## Caenorhabditis elegans ZK1073.1 – Uncharacterized protein ZK1073.1

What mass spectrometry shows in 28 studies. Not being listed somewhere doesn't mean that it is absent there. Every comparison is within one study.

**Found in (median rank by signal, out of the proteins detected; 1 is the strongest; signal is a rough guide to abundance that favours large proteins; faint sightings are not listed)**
- dauer larva [#620 of 3100 (1 study)]
- larva [#790 of 3300 (1 study)]
- whole worm [#540 of 1400 (1 study)]
- young adult [#1100 of 5200 (2 studies, 450 to 1800)]
- whole animal [#1100 of 4700 (4 studies, 860 to 1400)]
- L4 larva [#1100 of 3800 (2 studies, 890 to 1300)]
- whole organism [#1400 of 4100 (6 studies, 500 to 1600)]
- whole body [#1500 of 5100 (8 studies, middle half 1200 to 2100)]
- adult worm [#1000 of 1900 (1 study)]
- gravid adult [#1500 of 3400 (1 study)]
- embryo [#1200 of 1900 (1 study)]

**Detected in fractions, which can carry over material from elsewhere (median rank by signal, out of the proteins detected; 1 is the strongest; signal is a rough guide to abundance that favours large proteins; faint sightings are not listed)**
- whole-animal lysate, soluble fraction [#280 of 4000 (1 study)]
- whole animal, insoluble fraction [#790 of 3900 (1 study)]
- whole-animal lysate, insoluble fraction [#770 of 2700 (1 study)]
- L4 larva, mitochondria [#1200 of 5900 (1 study)]

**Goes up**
- single whole adult Caenorhabditis elegans worms | adult day 10 vs adult day 1 | 2.3-fold (n=10)
- single whole adult Caenorhabditis elegans worms | adult day 5 vs adult day 1 | 2.1-fold (n=11)
- soluble fraction of lysate from non-synchronized hsp-17 deletion Caenorhabditis elegans heated at 37 °C | added Sip1 vs no added chaperone | 1.7-fold (n=4)

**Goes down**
- whole day-5 adult Caenorhabditis elegans (smg-1 background strain PD8120) grown at 25°C | D76N β2-microglobulin expression vs control strain | 1.8-fold (n=3)

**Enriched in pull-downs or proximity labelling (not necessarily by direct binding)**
- immunoprecipitates from wild-type Caenorhabditis elegans at day 5 of adulthood | anti-Lys48-linked polyubiquitin IP vs anti-FLAG control IP | 5.4-fold (n=3)